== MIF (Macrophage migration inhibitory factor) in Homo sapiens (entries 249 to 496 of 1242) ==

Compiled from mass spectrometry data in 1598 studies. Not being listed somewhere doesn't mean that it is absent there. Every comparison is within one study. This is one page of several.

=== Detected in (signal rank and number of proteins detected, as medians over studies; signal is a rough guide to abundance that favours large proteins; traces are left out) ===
OMM2.3 cells; rank 140 of 3300 (1 study)
Huh7 cells (Homo sapiens with Poliovirus); rank 100 of 1800 (1 study)
white matter; rank 120 of 2600 (5 studies, 24 to 830)
CFPAC-1 cells; rank 110 of 2200 (2 studies, 95 to 130)
temporal lobe; rank 150 of 3800 (1 study)
lung airway cells; rank 95 of 1500 (1 study)
activated CD4+ T cells; rank 140 of 3400 (1 study)
primary hepatocytes; rank 180 of 4900 (3 studies, 82 to 400)
KG-1a cells; rank 190 of 6000 (1 study)
tumor pericytes; rank 190 of 5600 (1 study)
T cells; rank 150 of 3300 (4 studies, 23 to 840)
lymphoma cell lines; rank 240 of 9100 (1 study)
naive T cells; rank 190 of 5400 (1 study)
AsPC-1 cells; rank 160 of 4000 (3 studies, 110 to 370)
OCI-AML2 cells; rank 190 of 5200 (2 studies, 85 to 290)
H460 cells; rank 180 of 4800 (2 studies, 10 to 350)
OE33 cells; rank 180 of 4600 (2 studies, 100 to 260)
A375 cells; rank 200 of 5600 (16 studies, middle half 110 to 440)
H4 neuroglioma cells; rank 160 of 3500 (1 study)
testicular peritubular cells; rank 140 of 2600 (2 studies, 62 to 210)
Huh7 cells (Homo sapiens with Zika virus); rank 110 of 1800 (1 study)
LN-229 cells; rank 120 of 2000 (2 studies, 36 to 200)
entorhinal cortex; rank 190 of 4800 (1 study)
pancreatic tumor; rank 190 of 5100 (4 studies, 25 to 980)
SNU-387 cells; rank 220 of 6300 (2 studies, 49 to 380)
prostate; rank 140 of 2500 (5 studies, 35 to 460)
WM239A cells; rank 230 of 7200 (1 study)
NB4 cells; rank 190 of 4900 (2 studies, 100 to 280)
gastric cancer cell lines; rank 240 of 7500 (1 study)
OV231 cells; rank 230 of 7200 (1 study)
seminal vesicle; rank 120 of 1800 (1 study)
coronary artery endothelial cells; rank 150 of 3100 (3 studies, 46 to 1300)
RCC4 cells; rank 220 of 6300 (1 study)
ACH-3P cells; rank 140 of 2600 (1 study)
SeAx cells; rank 160 of 3500 (1 study)
induced regulatory T cells; rank 160 of 3500 (1 study)
THP-1 cells (Homo sapiens with Mycobacterium marinum); rank 150 of 3100 (1 study)
iPSC-derived podocytes; rank 160 of 3400 (1 study)
TT cells; rank 250 of 8100 (1 study)
NCI-H1975 cells; rank 210 of 5500 (2 studies, 38 to 380)
iPSC-derived myoblasts; rank 220 of 5700 (1 study)
aortic endothelial cells; rank 230 of 6100 (2 studies, 10 to 440)
HCT116 cells; rank 200 of 4900 (31 studies, middle half 120 to 630)
KARPAS-45 cells; rank 170 of 3400 (1 study)
3D intestinal model (Homo sapiens with Entamoeba histolytica); rank 100 of 1200 (1 study)
frontal cortex; rank 180 of 3500 (6 studies, 110 to 530)
ME-1 cells; rank 230 of 5800 (1 study)
SUM159PT cells; rank 220 of 5500 (5 studies, 45 to 690)
cortical neurons; rank 140 of 2200 (1 study)
right atrial appendage; rank 190 of 3900 (1 study)
medulloblastoma; rank 260 of 7700 (2 studies, 32 to 500)
HPAF-II cells; rank 160 of 2700 (3 studies, 66 to 360)
iPSC-derived cardiomyocytes; rank 240 of 6000 (7 studies, 46 to 1200)
BEAS-2B cells; rank 150 of 2500 (3 studies, 12 to 280)
HPAC cells; rank 150 of 2400 (3 studies, 120 to 160)
Caco-2 cells; rank 210 of 4500 (7 studies, 9 to 2200)
CA1 region of hippocampus; rank 230 of 5300 (1 study)
bone marrow; rank 190 of 3800 (2 studies, 160 to 230)
trophectoderm-like cells; rank 290 of 8600 (1 study)
parietal cortex; rank 190 of 3700 (1 study)
U-87 MG cells; rank 270 of 7400 (3 studies, 210 to 480)
pancreatic islets; rank 230 of 5200 (2 studies, 180 to 280)
3D intestinal model; rank 100 of 1100 (1 study)
A431 cells; rank 250 of 6200 (4 studies, 18 to 3000)
colorectal cancer organoids; rank 220 of 4600 (4 studies, 69 to 2400)
ACHN cells; rank 190 of 3400 (1 study)
lung; rank 180 of 3100 (11 studies, middle half 120 to 230)
CD8+ T cells; rank 160 of 2600 (3 studies, 22 to 190)
A431/CCKBR cells; rank 190 of 3500 (1 study)
Kasumi-1 cells; rank 220 of 4500 (3 studies, 22 to 1200)
PLB-985 cells; rank 250 of 5900 (1 study)
WM-266-4 cells; rank 160 of 2500 (1 study)
VCaP cells; rank 260 of 6300 (2 studies, 84 to 440)
placenta; rank 130 of 1600 (3 studies, 99 to 260)
dental pulp; rank 98 of 870 (1 study)
MO3.13 cells; rank 150 of 2000 (3 studies, 130 to 440)
enteroids; rank 270 of 6300 (1 study)
colon; rank 220 of 4400 (7 studies, 39 to 1200)
HCC38 cells; rank 110 of 960 (1 study)
A1847 cells; rank 230 of 4400 (1 study)
hippocampus; rank 220 of 4100 (4 studies, 120 to 1400)
N/TERT keratinocytes; rank 240 of 4700 (1 study)
A549 cells; rank 280 of 6300 (24 studies, middle half 100 to 1300)
RPE1 cells; rank 190 of 3000 (6 studies, 78 to 690)
HEK293T cells (Homo sapiens with Human immunodeficiency virus 2); rank 100 of 820 (1 study)
frontal lobe; rank 190 of 3000 (1 study)
Huh7 cells; rank 290 of 6900 (13 studies, middle half 180 to 1200)
UMRC-2 cells; rank 170 of 2400 (1 study)
DLD-1 cells; rank 220 of 3800 (9 studies, middle half 110 to 240)
PL45 cells; rank 180 of 2500 (1 study)
esophagus; rank 210 of 3400 (5 studies, 48 to 1700)
bone marrow plasma cells; rank 260 of 4900 (2 studies, 19 to 490)
breast tumor; rank 230 of 3900 (4 studies, 41 to 1600)
spinal cord; rank 110 of 820 (1 study)
2-cell embryo; rank 290 of 6100 (1 study)
Hs68 cells; rank 130 of 1200 (1 study)
sperm; rank 250 of 4500 (6 studies, 53 to 900)
nasal epithelium ALI culture; rank 250 of 4300 (1 study)
pluripotent stem cell-derived neurons; rank 240 of 4100 (1 study)
memory T cells; rank 280 of 5500 (1 study)
blood; rank 170 of 2000 (2 studies, 120 to 230)
nasal epithelium ALI culture (Homo sapiens with Severe acute respiratory syndrome coronavirus 2); rank 250 of 4300 (1 study)
bone marrow mesenchymal stromal cells; rank 270 of 4800 (2 studies, 240 to 300)
intestinal epithelial cell monolayers; rank 290 of 5500 (1 study)
bronchial epithelial cells; rank 240 of 3700 (3 studies, 110 to 370)
Hs 766T cells; rank 190 of 2400 (2 studies, 110 to 270)
UPMM2 cells; rank 210 of 3000 (1 study)
HFF-1 cells; rank 270 of 4700 (4 studies, 160 to 690)
EOL-1 cells; rank 300 of 5900 (1 study)
UPMM3 cells; rank 220 of 3200 (1 study)
T24 cells; rank 260 of 4400 (4 studies, 1 to 2000)
H9 embryonic stem cells; rank 270 of 4600 (1 study)
Panc 10.05 cells; rank 300 of 5500 (1 study)
HK-2 cells; rank 270 of 4600 (2 studies, 23 to 520)
cerebellar cortex; rank 110 of 790 (1 study)
umbilical cord blood; rank 190 of 2200 (1 study)
LNCaP cells; rank 310 of 6000 (7 studies, 5 to 1900)
myoblasts; rank 210 of 2700 (2 studies, 150 to 270)
monocyte-derived mature dendritic cells; rank 250 of 3900 (1 study)
HEK293T cells (Homo sapiens with Human immunodeficiency virus 1); rank 110 of 800 (1 study)
skin fibroblasts; rank 270 of 4400 (7 studies, 81 to 620)
Capan-2 cells; rank 200 of 2400 (3 studies, 150 to 290)
MUTZ-3 cells; rank 260 of 4200 (1 study)
colorectal tumor; rank 260 of 4000 (5 studies, 12 to 810)
SW48 cells; rank 240 of 3400 (1 study)
kidney cortex; rank 280 of 4600 (2 studies, 180 to 380)
menstrual blood-derived mesenchymal stem cells; rank 150 of 1300 (1 study)
heart; rank 220 of 2800 (5 studies, 110 to 960)
HPNE cells; rank 210 of 2600 (2 studies, 160 to 260)
umbilical vein endothelial cells; rank 260 of 4100 (6 studies, 140 to 1100)
RS4;11 cells; rank 320 of 5800 (1 study)
MelJuSo cells; rank 290 of 5000 (2 studies, 19 to 570)
germinal vesicle oocytes; rank 320 of 6000 (1 study)
SW620 cells; rank 300 of 5000 (6 studies, 180 to 1100)
cytotrophoblast progenitor cells; rank 230 of 2900 (1 study)
Huh7 cells (Homo sapiens with Dengue virus); rank 180 of 1800 (1 study)
CD3+ T cells; rank 240 of 3100 (1 study)
cerebellar white matter; rank 130 of 890 (1 study)
glioblastoma; rank 240 of 3200 (7 studies, 22 to 3500)
SK-MEL-28 cells; rank 360 of 7000 (2 studies)
meibomian gland carcinoma cells; rank 260 of 3800 (1 study)
RKO cells; rank 300 of 4700 (8 studies, middle half 230 to 720)
KG-1 cells; rank 340 of 6000 (1 study)
SKM-1 cells; rank 330 of 6000 (1 study)
dermal fibroblasts; rank 320 of 5400 (8 studies, middle half 110 to 440)
THP-1 cells; rank 280 of 4200 (18 studies, middle half 92 to 550)
thyroid; rank 190 of 1900 (3 studies, 30 to 1000)
CD8+ T cell clones; rank 230 of 2800 (1 study)
BxPC-3 cells; rank 160 of 1300 (2 studies, 150 to 170)
NCI-H1650 cells; rank 250 of 3300 (1 study)
THP-1 macrophages; rank 280 of 4000 (10 studies, middle half 110 to 1100)
small airway; rank 230 of 2600 (1 study)
SaOS-2 cells; rank 320 of 5400 (2 studies, 120 to 530)
monocyte-derived mature dendritic cells (Homo sapiens with Human alphaherpesvirus 2); rank 280 of 3900 (1 study)
colon organoids; rank 260 of 3300 (3 studies, 46 to 510)
pancreatic tumor epithelium; rank 250 of 3200 (1 study)
colon submucosa/wall; rank 250 of 3000 (1 study)
SK-N-BE(2) cells (Homo sapiens with Human alphaherpesvirus 3); rank 340 of 5600 (1 study)
OCI-AML5 cells; rank 350 of 5900 (1 study)
NT2-D1 cells; rank 320 of 4800 (1 study)
MDA-MB-231 cells; rank 290 of 4100 (33 studies, middle half 180 to 960)
thymus; rank 250 of 3100 (1 study)
low-density neutrophils; rank 260 of 3200 (1 study)
2102Ep cells; rank 260 of 3200 (1 study)
thrombus; rank 220 of 2300 (1 study)
circulating osteoprogenitor cells; rank 250 of 2900 (1 study)
pancreatic duct-like organoids; rank 330 of 5200 (2 studies, 320 to 340)
HaCaT cells; rank 220 of 2200 (10 studies, middle half 140 to 300)
LS180 cells; rank 490 of 11000 (1 study)
honeycomb cyst airway; rank 280 of 3500 (1 study)
JSQ-3 cells; rank 270 of 3300 (1 study)
gingiva; rank 180 of 1400 (1 study)
glioma stem cells; rank 400 of 7000 (3 studies, 56 to 4100)
meningioma; rank 170 of 1300 (2 studies, 100 to 240)
exocrine pancreas; rank 360 of 5800 (2 studies, 260 to 470)
HFF-1 cells (Homo sapiens with Monkeypox virus); rank 260 of 3000 (1 study)
SW480 cells; rank 390 of 6500 (9 studies, middle half 310 to 800)
neural retina; rank 140 of 810 (1 study)
SUIT-2 cells; rank 230 of 2300 (2 studies, 220 to 240)
SK-N-SH cells (Homo sapiens with West Nile virus); rank 270 of 3200 (1 study)
HUVEC-CS cells; rank 370 of 5900 (1 study)
HL-60 cells; rank 330 of 4600 (6 studies, 2 to 910)
NCH82 cells; rank 250 of 2600 (1 study)
MDA-MB-436 cells; rank 200 of 1600 (1 study)
mature monocyte-derived dendritic cells (Homo sapiens with human herpesvirus 2); rank 300 of 3800 (1 study)
monocyte-derived mature dendritic cells (Homo sapiens with Human alphaherpesvirus 1); rank 310 of 3900 (1 study)
CHME3 cells; rank 300 of 3800 (1 study)
epiretinal membrane; rank 170 of 1200 (1 study)
SET-2 cells; rank 390 of 5900 (1 study)
Caki-1 cells; rank 240 of 2200 (3 studies, 87 to 270)
DKFZ-BT40 cells; rank 380 of 5600 (1 study)
occipital cortex; rank 320 of 3800 (1 study)
SK-N-SH cells (Homo sapiens with Japanese encephalitis virus); rank 290 of 3200 (1 study)
left ventricle; rank 360 of 5000 (5 studies, 79 to 4800)
SIG-M5 cells; rank 390 of 5800 (1 study)
dental pulp stem cells; rank 340 of 4400 (1 study)
fibroblasts; rank 430 of 6800 (5 studies, 180 to 4300)
K562 cells; rank 400 of 5900 (20 studies, middle half 95 to 1100)
CD34+ hematopoietic stem/progenitor cells; rank 440 of 7000 (1 study)
CD4+ T cells; rank 380 of 5200 (4 studies, 200 to 520)
SD-1 cells; rank 400 of 5700 (1 study)
mature monocyte-derived dendritic cells; rank 320 of 3800 (1 study)
spleen; rank 300 of 3200 (1 study)
striatum; rank 150 of 840 (1 study)
T-REx-293 cells; rank 440 of 7100 (2 studies, 310 to 580)
CD34+ bone marrow cells; rank 340 of 4100 (1 study)
intestinal organoids; rank 180 of 1200 (2 studies, 32 to 330)
tear fluid; rank 280 of 2700 (6 studies, 47 to 1600)
SK-N-SH cells; rank 310 of 3300 (1 study)
pancreatic tumor stroma; rank 240 of 1900 (1 study)
bronchial epithelial cells (Homo sapiens with Severe acute respiratory syndrome-related coronavirus); rank 400 of 5400 (1 study)
microglia; rank 460 of 7200 (1 study)
SW1463 cells; rank 510 of 8600 (1 study)
PC-3 and PC-3M cells; rank 280 of 2600 (1 study)
epidermal keratinocytes; rank 280 of 2600 (2 studies, 140 to 420)
monocyte-derived macrophages; rank 420 of 5700 (6 studies, 60 to 960)
exocrine pancreas parenchyma; rank 430 of 5900 (1 study)
THP-1 cells (Homo sapiens with Semliki Forest virus); rank 400 of 4900 (1 study)
olfactory bulb; rank 310 of 3000 (2 studies, 240 to 380)
skull bone marrow; rank 370 of 4300 (1 study)
stem cell-derived cardiomyocyte aggregates; rank 360 of 4000 (1 study)
mature monocyte-derived dendritic cells (Homo sapiens with human herpesvirus 1); rank 350 of 3800 (1 study)
medulloblastoma tumor; rank 520 of 8300 (1 study)
hair shaft; rank 120 of 440 (1 study)
neural stem cell spheroids; rank 290 of 2600 (1 study)
skin-derived mast cells; rank 360 of 4100 (1 study)
22Rv1 cells; rank 410 of 5100 (9 studies, middle half 52 to 580)
dorsal subventricular zone; rank 160 of 770 (1 study)
HT-1080 cells; rank 410 of 5000 (5 studies, 47 to 1200)
PL-21 cells; rank 440 of 5700 (1 study)
tear fluid and conjunctival cells; rank 190 of 1100 (1 study)
H1688 cells; rank 270 of 2200 (1 study)
UT-7 cells; rank 450 of 5900 (1 study)
NBL-S cells; rank 370 of 3900 (1 study)
trigeminal ganglion; rank 280 of 2300 (1 study)
JHOC-5 cells; rank 490 of 6900 (2 studies, 44 to 940)
WPMY-1 cells; rank 330 of 3100 (1 study)
iPSC-derived astrocytes; rank 490 of 6800 (4 studies, 12 to 1400)
left atrium; rank 440 of 5300 (1 study)
JeKo-1 cells; rank 450 of 5500 (1 study)
infrarenal aorta; rank 290 of 2300 (1 study)
U2OS cells; rank 420 of 4800 (20 studies, middle half 120 to 1100)
AML blasts; rank 460 of 5800 (2 studies, 210 to 710)
bronchial epithelial cells (Homo sapiens with Severe acute respiratory syndrome coronavirus 2); rank 440 of 5400 (1 study)
DKFZ-BT66 cells; rank 460 of 5700 (1 study)
CuFi-5 cells; rank 370 of 3700 (1 study)
bile duct; rank 420 of 4600 (1 study)
ML-2 cells; rank 480 of 5800 (1 study)